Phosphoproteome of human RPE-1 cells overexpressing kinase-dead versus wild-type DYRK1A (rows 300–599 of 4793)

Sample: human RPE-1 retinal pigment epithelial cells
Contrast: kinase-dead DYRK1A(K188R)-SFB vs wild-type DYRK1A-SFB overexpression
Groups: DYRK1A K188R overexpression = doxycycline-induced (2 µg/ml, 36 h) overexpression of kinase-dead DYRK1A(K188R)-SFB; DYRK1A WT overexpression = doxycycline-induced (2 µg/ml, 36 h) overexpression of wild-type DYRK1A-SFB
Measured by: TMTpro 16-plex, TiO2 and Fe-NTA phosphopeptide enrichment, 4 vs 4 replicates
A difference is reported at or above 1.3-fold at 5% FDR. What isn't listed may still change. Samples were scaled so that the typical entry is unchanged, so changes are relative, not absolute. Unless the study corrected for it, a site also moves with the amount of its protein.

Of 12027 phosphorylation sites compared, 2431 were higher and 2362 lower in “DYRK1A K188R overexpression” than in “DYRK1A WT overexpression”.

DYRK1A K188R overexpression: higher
STMN1 S38 Stathmin [P16949]	4.2×
SAMHD1 T592 Deoxynucleoside triphosphate triphosphohydrolase SAMHD1 [Q9Y3Z3]	4.2×
MKI67 T1923 Proliferation marker protein Ki-67 [P46013]	4.2×
ESCO2 S512 N-acetyltransferase ESCO2 [Q56NI9]	4.2×
POLA2 T127 DNA polymerase alpha subunit B [Q14181]	4.2×
HJURP S412 Holliday junction recognition protein [Q8NCD3]	4.1×
ATRX S1527 Transcriptional regulator ATRX [P46100]	4.1×
TXLNA S18 Alpha-taxilin [P40222]	4.1×
CHAF1A S141 Chromatin assembly factor 1 subunit A [Q13111]	4.1×
LIG1 S201 DNA ligase 1 [P18858]	4.1×
GTF3C1 S1253 General transcription factor 3C polypeptide 1 [Q12789]	4.1×
SLF2 T551 SMC5-SMC6 complex localization factor protein 2 [Q8IX21]	4.1×
VRK3 T126 Inactive serine/threonine-protein kinase VRK3 [Q8IV63]	4.1×
CKAP2L T742 Cytoskeleton-associated protein 2-like [Q8IYA6]	4.1×
KNL1 S60 Outer kinetochore KNL1 complex subunit KNL1 [Q8NG31]	4.1×
SPAG7 S158 Sperm-associated antigen 7 [O75391]	4.1×
CENPC S384 Centromere protein C [Q03188]	4.1×
HJURP S641 Holliday junction recognition protein [Q8NCD3]	4.1×
RIF1 S2161 Telomere-associated protein RIF1 [Q5UIP0]	4.1×
KIF4A S801 Chromosome-associated kinesin KIF4A [O95239]	4.1×
ATAD2 S41 ATPase family AAA domain-containing protein 2 [Q6PL18]	4.1×
TACC3 S73 Transforming acidic coiled-coil-containing protein 3 [Q9Y6A5]	4×
ING5 T152 Inhibitor of growth protein 5 [Q8WYH8]	4×
MKI67 T328 Proliferation marker protein Ki-67 [P46013]	4×
HJURP S473 Holliday junction recognition protein [Q8NCD3]	4×
RACGAP1 T342 Rac GTPase-activating protein 1 [Q9H0H5]	4×
WRN S1133 Bifunctional 3'-5' exonuclease/ATP-dependent helicase WRN [Q14191]	4×
SKOR2 S617 and/or S622 SKI family transcriptional corepressor 2 [Q2VWA4]	4×
USP22 S237 Ubiquitin carboxyl-terminal hydrolase 22 [Q9UPT9]	4×
CDCA3 S209 Cell division cycle-associated protein 3 [Q99618]	4×
PBK S59 Lymphokine-activated killer T-cell-originated protein kinase [Q96KB5]	4×
UTP14A T448 U3 small nucleolar RNA-associated protein 14 homolog A [Q9BVJ6]	4×
SMC1A S360 Structural maintenance of chromosomes protein 1A [Q14683]	4×
MSH6 S830 DNA mismatch repair protein Msh6 [P52701]	4×
GTSE1 S599 G2 and S phase-expressed protein 1 [Q9NYZ3]	4×
MKI67 S2135 Proliferation marker protein Ki-67 [P46013]	4×
ZFHX3 S2625 Zinc finger homeobox protein 3 [Q15911]	4×
WEE1 T190 Wee1-like protein kinase [P30291]	4×
TFDP1 S23 Transcription factor Dp-1 [Q14186]	4×
MAP4 T571 Microtubule-associated protein [P27816]	3.9×
RAD18 S471 E3 ubiquitin-protein ligase RAD18 [Q9NS91]	3.9×
KIF11 T926 Kinesin-like protein KIF11 [P52732]	3.9×
DSN1 S331 Kinetochore-associated protein DSN1 homolog [Q9H410]	3.9×
INCENP T239 Inner centromere protein [Q9NQS7]	3.9×
MKI67 S1679 Proliferation marker protein Ki-67 [P46013]	3.9×
TFDP2 S24 Transcription factor Dp-2 [Q14188]	3.9×
CLSPN S516 Claspin [Q9HAW4]	3.9×
CDCA5 S21 Sororin [Q96FF9]	3.9×
UTP14A S445 U3 small nucleolar RNA-associated protein 14 homolog A [Q9BVJ6]	3.9×
KIF18A S674 Kinesin-like protein KIF18A [Q8NI77]	3.8×
POLD3 S458 DNA polymerase delta subunit 3 [Q15054]	3.8×
TMPO S351 Lamina-associated polypeptide 2, isoform alpha [P42166]	3.8×
ARHGAP11A S847 Rho GTPase-activating protein 11A [Q6P4F7]	3.8×
GLYR1 S167 Cytokine-like nuclear factor N-PAC [Q49A26]	3.8×
UNG S23 Uracil-DNA glycosylase [P13051]	3.8×
LIG1 T195 DNA ligase 1 [P18858]	3.8×
LZTS2 S301 Leucine zipper putative tumor suppressor 2 [Q9BRK4]	3.8×
MKI67 T2233 Proliferation marker protein Ki-67 [P46013]	3.8×
LRWD1 S243 Leucine-rich repeat and WD repeat-containing protein 1 [Q9UFC0]	3.8×
WEE1 S139 Wee1-like protein kinase [P30291]	3.8×
TACC3 S434 Transforming acidic coiled-coil-containing protein 3 [Q9Y6A5]	3.7×
MGA S607 MAX gene-associated protein [Q8IWI9]	3.7×
DNMT1 S154 DNA (cytosine-5)-methyltransferase 1 [P26358]	3.7×
NUMA1 T2039 Nuclear mitotic apparatus protein 1 [A0A087WY61]	3.7×
MIS18BP1 T653 Mis18-binding protein 1 [Q6P0N0]	3.7×
ADNP S98 Activity-dependent neuroprotector homeobox protein [Q9H2P0]	3.7×
TICRR S441 Treslin [Q7Z2Z1]	3.7×
CDC25C S216 M-phase inducer phosphatase 3 [P30307]	3.7×
CDT1 S318 DNA replication factor Cdt1 [Q9H211]	3.7×
MKI67 T2085 Proliferation marker protein Ki-67 [P46013]	3.7×
ANLN S485 Anillin [Q9NQW6]	3.7×
CLSPN S839 Claspin [Q9HAW4]	3.7×
LRCH3 S516 Leucine-rich repeat and calponin homology domain-containing protein 3 [Q96II8]	3.7×
ATAD5 S1222 ATPase family AAA domain-containing protein 5 [Q96QE3]	3.7×
ANLN S323 Anillin [Q9NQW6]	3.7×
CDCA3 S94 Cell division cycle-associated protein 3 [Q99618]	3.7×
TPD52L2 S12 Tumor protein D54 [O43399]	3.7×
CDCA8 S219 Borealin [Q53HL2]	3.7×
DSN1 S125 Kinetochore-associated protein DSN1 homolog [Q9H410]	3.7×
RAD18 S99 E3 ubiquitin-protein ligase RAD18 [Q9NS91]	3.7×
ARHGAP11A S285 Rho GTPase-activating protein 11A [Q6P4F7]	3.7×
MAP7D1 S86 MAP7 domain-containing protein 1 [Q3KQU3]	3.6×
PMF1-BGLAP S127 PMF1-BGLAP readthrough [A0A087WT04]	3.6×
TRA2B S2 Transformer-2 protein homolog beta [P62995]	3.6×
WDR43 S431 WD repeat-containing protein 43 [Q15061]	3.6×
HIRIP3 S227 HIRA-interacting protein 3 [Q9BW71]	3.6×
KAT7 T85 Histone acetyltransferase KAT7 [O95251]	3.6×
PHF2 S655 Lysine-specific demethylase PHF2 [O75151]	3.6×
SUV39H1 S391 Histone-lysine N-methyltransferase SUV39H1 [O43463]	3.6×
CHAF1B T432 Chromatin assembly factor 1 subunit B [Q13112]	3.6×
ANLN S65 Anillin [Q9NQW6]	3.6×
KIF2A S484 Kinesin-like protein KIF2A [O00139]	3.6×
CEP55 S428 Centrosomal protein of 55 kDa [Q53EZ4]	3.6×
H1-5 S18 Histone H1.5 [P16401]	3.6×
NUCKS1 T179 Nuclear ubiquitous casein and cyclin-dependent kinase substrate 1 [Q9H1E3]	3.6×
NCAPD3 S1372 Condensin-2 complex subunit D3 [P42695]	3.5×
PTMA S9 Prothymosin alpha [P06454]	3.5×
WEE1 S150 Wee1-like protein kinase [P30291]	3.5×
MKI67 S2002 Proliferation marker protein Ki-67 [P46013]	3.5×
MKI67 S1169 Proliferation marker protein Ki-67 [P46013]	3.5×
C6orf106 S141 Inflammation and lipid regulator with UBA-like and NBR1-like domains [Q5TH58]	3.5×
LIN9 T96 Protein lin-9 homolog [Q5TKA1]	3.5×
MEPCE S152 7SK snRNA methylphosphate capping enzyme [Q7L2J0]	3.5×
MKI67 T1503 Proliferation marker protein Ki-67 [P46013]	3.5×
MKI67 T1557 Proliferation marker protein Ki-67 [P46013]	3.5×
NCAPG S674 Condensin complex subunit 3 [Q9BPX3]	3.5×
SMC4 T44 Structural maintenance of chromosomes protein 4 [Q9NTJ3]	3.5×
MRGBP S195 MRG/MORF4L-binding protein [Q9NV56]	3.5×
PHIP S911 PH-interacting protein [Q8WWQ0]	3.5×
GAS2L3 S431 GAS2-like protein 3 [Q86XJ1]	3.5×
STMN1 S25 Stathmin [P16949]	3.5×
UNG T60 Uracil-DNA glycosylase [P13051]	3.5×
PHIP T1480 PH-interacting protein [Q8WWQ0]	3.5×
COIL T303 Coilin [P38432]	3.5×
PRC1 T481 Protein regulator of cytokinesis 1 [O43663]	3.5×
USP1 S42 Ubiquitin carboxyl-terminal hydrolase 1 [O94782]	3.5×
ATAD2 S327 ATPase family AAA domain-containing protein 2 [Q6PL18]	3.5×
BUB1 S459 Mitotic checkpoint serine/threonine-protein kinase BUB1 [O43683]	3.5×
E2F7 S410 Transcription factor E2F7 [Q96AV8]	3.5×
KIF18B S681 Kinesin-like protein KIF18B [Q86Y91]	3.5×
IQGAP3 T1415 Ras GTPase-activating-like protein IQGAP3 [Q86VI3]	3.5×
CDCA2 S756 Cell division cycle-associated protein 2 [Q69YH5]	3.5×
RIF1 S2196 Telomere-associated protein RIF1 [Q5UIP0]	3.5×
ANLN S225 Anillin [Q9NQW6]	3.5×
ASPM S1825 Abnormal spindle-like microcephaly-associated protein [Q8IZT6]	3.5×
ZFP36L2 S440 mRNA decay activator protein ZFP36L2 [P47974]	3.5×
UBTF S484 Nucleolar transcription factor 1 [P17480]	3.5×
INCENP T213 Inner centromere protein [Q9NQS7]	3.5×
FZR1 S133 Fizzy-related protein homolog [Q9UM11]	3.5×
MKI67 S827 Proliferation marker protein Ki-67 [P46013]	3.4×
XRCC1 S241 DNA repair protein XRCC1 [P18887]	3.4×
CENPC S177 Centromere protein C [Q03188]	3.4×
DTL T429 Denticleless protein homolog [Q9NZJ0]	3.4×
TOP2A S1525 DNA topoisomerase 2-alpha [P11388]	3.4×
RAI14 S317 Ankycorbin [Q9P0K7]	3.4×
MAP3K20 S668 Mitogen-activated protein kinase kinase kinase 20 [Q9NYL2]	3.4×
ARHGAP11A S304 Rho GTPase-activating protein 11A [Q6P4F7]	3.4×
JADE1 S743 Protein Jade-1 [Q6IE81]	3.4×
CDCA3 S87 Cell division cycle-associated protein 3 [Q99618]	3.4×
TONSL S719 Tonsoku-like protein [Q96HA7]	3.4×
ALKBH5 S384 RNA demethylase ALKBH5 [Q6P6C2]	3.4×
KPNA2 S24 Importin subunit alpha-1 [P52292]	3.4×
RAD51AP1 S327 RAD51-associated protein 1 [Q96B01]	3.4×
CDCA5 S75 Sororin [Q96FF9]	3.4×
CIT S440 Citron Rho-interacting kinase [O14578]	3.4×
MKI67 S584 Proliferation marker protein Ki-67 [P46013]	3.4×
FCHO2 S387 F-BAR domain only protein 2 [Q0JRZ9]	3.4×
UTP20 T2064 Small subunit processome component 20 homolog [O75691]	3.4×
NCAPH S70 Condensin complex subunit 2 [Q15003]	3.4×
TIPIN S222 TIMELESS-interacting protein [Q9BVW5]	3.4×

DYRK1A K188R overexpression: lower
CDH10 T701 Cadherin-10 [Q9Y6N8]	3.7×
MRC2 S1457 C-type mannose receptor 2 [Q9UBG0]	3.7×
TEX2 S794 Testis-expressed protein 2 [Q8IWB9]	3.7×
CNTNAP5 S1151 Contactin-associated protein-like 5 [Q8WYK1]	3.7×
LRCH4 S281 Leucine-rich repeat and calponin homology domain-containing protein 4 [O75427]	3.7×
HPS5 S534 BLOC-2 complex member HPS5 [Q9UPZ3]	3.6×
RFTN1 S220 Raftlin [Q14699]	3.6×
FAM117B T105 Protein FAM117B [Q6P1L5]	3.6×
ABLIM1 S84 Actin-binding LIM protein 1 [J3QSX6]	3.6×
BOD1L1 S538 Biorientation of chromosomes in cell division protein 1-like 1 [Q8NFC6]	3.6×
PALLD S1116 Palladin [Q8WX93]	3.6×
LPCAT2 S34 Lysophosphatidylcholine acyltransferase 2 [Q7L5N7]	3.6×
MAP1B S1262 Microtubule-associated protein 1B [P46821]	3.6×
PALM2AKAP2 S352 PALM2-AKAP2 fusion protein [Q9Y2D5]	3.6×
EPB41L1 T580 Band 4.1-like protein 1 [Q9H4G0]	3.6×
PML T867 Protein PML [P29590]	3.6×
SIPA1L1 S1181 Signal-induced proliferation-associated 1-like protein 1 [O43166]	3.6×
BNIP3 S134 BCL2/adenovirus E1B 19 kDa protein-interacting protein 3 [F6RP06]	3.5×
SPPL2B S583 Signal peptide peptidase-like 2B [Q8TCT7]	3.5×
CYBRD1 S284 Plasma membrane ascorbate-dependent reductase CYBRD1 [Q53TN4]	3.5×
CPNE1 S55 Copine-1 [Q99829]	3.5×
WDR77 T5 Methylosome protein WDR77 [Q9BQA1]	3.5×
SCRIB S1405 Protein scribble homolog [A0A0G2JMS7]	3.5×
MAP1A T1957 Microtubule-associated protein 1A [P78559]	3.5×
PNPLA6 S362 Neuropathy target esterase [Q8IY17]	3.5×
MAP1B T1853 Microtubule-associated protein 1B [P46821]	3.5×
SORBS2 S299 Sorbin and SH3 domain-containing protein 2 [O94875]	3.5×
FBXO38 S736 F-box only protein 38 [Q6PIJ6]	3.5×
PRUNE2 S576 Protein prune homolog 2 [Q8WUY3]	3.4×
DHCR7 S14 7-dehydrocholesterol reductase [Q9UBM7]	3.4×
SYNM S429 Synemin [O15061]	3.4×
NISCH T1282 Nischarin [Q9Y2I1]	3.4×
PTPN13 S2107 Tyrosine-protein phosphatase non-receptor type 13 [Q12923]	3.4×
TNRC6B S1816 Trinucleotide repeat-containing gene 6B protein [Q9UPQ9]	3.4×
CYBRD1 T285 Plasma membrane ascorbate-dependent reductase CYBRD1 [Q53TN4]	3.4×
GTPBP1 S12 GTP-binding protein 1 [O00178]	3.4×
EHMT1 T652 Histone-lysine N-methyltransferase EHMT1 [Q9H9B1]	3.3×
SLC35F6 T365 Solute carrier family 35 member F6 [Q8N357]	3.3×
OXTR S379 and/or S382 Oxytocin receptor [P30559]	3.3×
SYNC S26 Syncoilin [Q9H7C4]	3.3×
AFAP1 S665 Actin filament-associated protein 1 [Q8N556]	3.3×
LIMA1 S619 LIM domain and actin-binding protein 1 [Q9UHB6]	3.3×
ADAM19 T779 Disintegrin and metalloproteinase domain-containing protein 19 [Q9H013]	3.3×
FAM117B S194 Protein FAM117B [Q6P1L5]	3.3×
PHLDB2 T404 Pleckstrin homology-like domain family B member 2 [Q86SQ0]	3.2×
FNDC3B S208 Fibronectin type III domain-containing protein 3B [Q53EP0]	3.2×
PDE1C S3 Dual specificity calcium/calmodulin-dependent 3',5'-cyclic nucleotide phosphodiesterase 1C [Q14123]	3.2×
PKP2 S154 Plakophilin-2 [Q99959]	3.2×
LMO7 S1591 LIM domain only protein 7 [Q8WWI1]	3.2×
TGFB1I1 S143 Transforming growth factor beta-1-induced transcript 1 protein [O43294]	3.2×
LRBA S1498 Lipopolysaccharide-responsive and beige-like anchor protein [P50851]	3.2×
MAP1A S1146 Microtubule-associated protein 1A [P78559]	3.2×
TMEM192 S230 Transmembrane protein 192 [Q8IY95]	3.2×
RBM6 S353 RNA-binding protein 6 [P78332]	3.2×
CHD1L S636 Chromodomain-helicase-DNA-binding protein 1-like [Q86WJ1]	3.2×
PABPN1 S150 Polyadenylate-binding protein 2 [Q86U42]	3.2×
VCL S345 Vinculin [P18206]	3.2×
AFAP1 S664 Actin filament-associated protein 1 [Q8N556]	3.2×
TMEM45A S271 Transmembrane protein 45A [Q9NWC5]	3.1×
PRAG1 S827 Inactive tyrosine-protein kinase PRAG1 [Q86YV5]	3.1×
SLC7A5 S35 Large neutral amino acids transporter small subunit 1 [Q01650]	3.1×
RANBP2 S2280 E3 SUMO-protein ligase RanBP2 [P49792]	3.1×
GNG12 S26 Guanine nucleotide-binding protein G(I)/G(S)/G(O) subunit gamma-12 [Q9UBI6]	3.1×
PKP2 S155 Plakophilin-2 [Q99959]	3.1×
ZNF10 Y238 Zinc finger protein 10 [P21506]	3.1×
KRT8 S274 Keratin, type II cytoskeletal 8 [P05787]	3.1×
ZZEF1 S1540 Zinc finger ZZ-type and EF-hand domain-containing protein 1 [O43149]	3.1×
PEAK1 S1033 and/or S1035 Inactive tyrosine-protein kinase PEAK1 [Q9H792]	3.1×
PLXDC2 S506 Plexin domain-containing protein 2 [Q6UX71]	3.1×
ALS2 S1335 Alsin [Q96Q42]	3.1×
SPTAN1 S1231 Spectrin alpha chain, non-erythrocytic 1 [Q13813]	3.1×
CFL2 S3 Cofilin-2 [Q9Y281]	3.1×
TNS3 S969 Tensin-3 [Q68CZ2]	3.1×
MIA2 S1144 Melanoma inhibitory activity protein 2 [Q96PC5]	3.1×
CLASP2 S503 and/or S507 CLIP-associating protein 2 [O75122]	3×
DAAM2 S656 Disheveled-associated activator of morphogenesis 2 [Q86T65]	3×
NFAT5 S145 Nuclear factor of activated T-cells 5 [O94916]	3×
NUFIP2 S572 FMR1-interacting protein NUFIP2 [Q7Z417]	3×
SPEG S549 Striated muscle preferentially expressed protein kinase [Q15772]	3×
NEDD4L T302 E3 ubiquitin-protein ligase NEDD4-like [Q96PU5]	3×
SPIRE1 S482 Protein spire homolog 1 [Q08AE8]	3×
UBE4B S1265 Ubiquitin conjugation factor E4 B [O95155]	3×
PKP4 Y275 Plakophilin-4 [Q99569]	3×
MAP3K6 T658 and/or Y663 Mitogen-activated protein kinase kinase kinase 6 [O95382]	3×
NUFIP2 T571 FMR1-interacting protein NUFIP2 [Q7Z417]	3×
TLE3 S217 Transducin-like enhancer protein 3 [Q04726]	3×
ADAM19 S802 Disintegrin and metalloproteinase domain-containing protein 19 [Q9H013]	3×
FILIP1L S791 Filamin A-interacting protein 1-like [Q4L180]	3×
LMO7 T956 LIM domain only protein 7 [Q8WWI1]	3×
LIMA1 S371 LIM domain and actin-binding protein 1 [Q9UHB6]	3×
ZFYVE26 S297 Zinc finger FYVE domain-containing protein 26 [Q68DK2]	3×
SRRM2 S854 Serine/arginine repetitive matrix protein 2 [Q9UQ35]	3×
LAMTOR1 S56 Ragulator complex protein LAMTOR1 [Q6IAA8]	3×
SPEG S1172 Striated muscle preferentially expressed protein kinase [Q15772]	3×
GPBP1L1 T301 Vasculin-like protein 1 [Q9HC44]	3×
SDF4 S357 45 kDa calcium-binding protein [Q9BRK5]	3×
KRT8 S24 Keratin, type II cytoskeletal 8 [P05787]	3×
C2CD2 S435 C2 domain-containing protein 2 [Q9Y426]	2.9×
DCP1B S448 mRNA-decapping enzyme 1B [Q8IZD4]	2.9×
OXTR S370 Oxytocin receptor [P30559]	2.9×
CAV1 S9 Caveolin-1 [Q03135]	2.9×
KRT8 S34 Keratin, type II cytoskeletal 8 [P05787]	2.9×
ZC3HAV1 S378 Zinc finger CCCH-type antiviral protein 1 [Q7Z2W4]	2.9×
EPHB2 S776 Receptor protein-tyrosine kinase [P29323]	2.9×
AFAP1 S704 Actin filament-associated protein 1 [Q8N556]	2.9×
PHF12 S131 PHD finger protein 12 [Q96QT6]	2.9×
DFNB31 S302 Whirlin [A0A0C4DFN4]	2.9×
TPRN S362 Taperin [Q4KMQ1]	2.9×
SPEG S2109 Striated muscle preferentially expressed protein kinase [Q15772]	2.9×
RIN2 T776 and/or T777 and/or T780 Ras and Rab interactor 2 [Q8WYP3]	2.9×
LIMA1 S617 LIM domain and actin-binding protein 1 [Q9UHB6]	2.9×
GAS2L1 S492 GAS2-like protein 1 [Q99501]	2.9×
RNF14 T165 E3 ubiquitin-protein ligase RNF14 [Q9UBS8]	2.9×
PMCH S138 Pro-MCH [P20382]	2.9×
FAM120A S1075 Constitutive coactivator of PPAR-gamma-like protein 1 [Q9NZB2]	2.9×
CRIM1 S1016 Cysteine-rich motor neuron 1 protein [Q9NZV1]	2.9×
LMOD1 S119 Leiomodin-1 [P29536]	2.9×
ZC3HAV1 T273 Zinc finger CCCH-type antiviral protein 1 [Q7Z2W4]	2.9×
CDC42SE1 S74 CDC42 small effector protein 1 [Q9NRR8]	2.8×
TLE3 Y220 Transducin-like enhancer protein 3 [Q04726]	2.8×
CCNY S336 Cyclin-Y [Q8ND76]	2.8×
PRRC2C T2682 Protein PRRC2C [Q9Y520]	2.8×
GPRC5C S344 G-protein coupled receptor family C group 5 member C [Q9NQ84]	2.8×
NAP1L1 T62 Nucleosome assembly protein 1-like 1 [P55209]	2.8×
CLCN7 S801 H(+)/Cl(-) exchange transporter 7 [P51798]	2.8×
PARP9 S851 Poly (ADP-ribose) polymerase family, member 9, isoform CRA_b [Q8IXQ6]	2.8×
SND1 S426 Staphylococcal nuclease domain-containing protein 1 [Q7KZF4]	2.8×
PKP2 S151 Plakophilin-2 [Q99959]	2.8×
SLC4A4 S1069 Electrogenic sodium bicarbonate cotransporter 1 [Q9Y6R1]	2.8×
JPH2 S469 Junctophilin-2 [Q9BR39]	2.8×
TJP1 S1617 Tight junction protein ZO-1 [Q07157]	2.8×
TADA2L S361 Transcriptional adapter 2-alpha [A0A024R0Y4]	2.8×
EVA1A S114 Protein eva-1 homolog A [Q9H8M9]	2.8×
CREBZF S198 CREB/ATF bZIP transcription factor [Q9NS37]	2.8×
PHLDB2 S387 Pleckstrin homology-like domain family B member 2 [Q86SQ0]	2.8×
LRATD2 T289 Protein LRATD2 [Q96KN1]	2.8×
PKP4 S75 Plakophilin-4 [Q99569]	2.8×
PRICKLE1 S353 Prickle-like protein 1 [Q96MT3]	2.8×
LNPK T179 Endoplasmic reticulum junction formation protein lunapark [Q9C0E8]	2.8×
MAGI1 S1379 Membrane-associated guanylate kinase, WW and PDZ domain-containing protein 1 [Q96QZ7]	2.8×
STX12 S142 Syntaxin-12 [Q86Y82]	2.8×
TMEM230 S24 Transmembrane protein 230 [Q96A57]	2.8×
PML S527 Protein PML [P29590]	2.8×
SPEG S2130 Striated muscle preferentially expressed protein kinase [Q15772]	2.8×
TP53BP1 S1114 TP53-binding protein 1 [Q12888]	2.8×
ABCA1 S1296 Phospholipid-transporting ATPase ABCA1 [O95477]	2.7×
PPP1R18 S401 Phostensin [Q6NYC8]	2.7×
TJP2 S499 Tight junction protein ZO-2 [Q9UDY2]	2.7×
GDAP1 S11 Ganglioside-induced differentiation-associated protein 1 [Q8TB36]	2.7×
MYO18A S987 Unconventional myosin-XVIIIa [Q92614]	2.7×